Sus scrofa TRIM22 (Tripartite motif containing 22)

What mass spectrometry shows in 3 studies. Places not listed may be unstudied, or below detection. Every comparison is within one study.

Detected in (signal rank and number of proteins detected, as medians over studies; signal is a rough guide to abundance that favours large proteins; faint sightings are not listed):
* artery — no. 1200 of 2100 (1 study)
* cecum — no. 1700 of 3500 (1 study)
* duodenum — no. 1900 of 3500 (1 study)
* endometrium — no. 2800 of 5100 (1 study)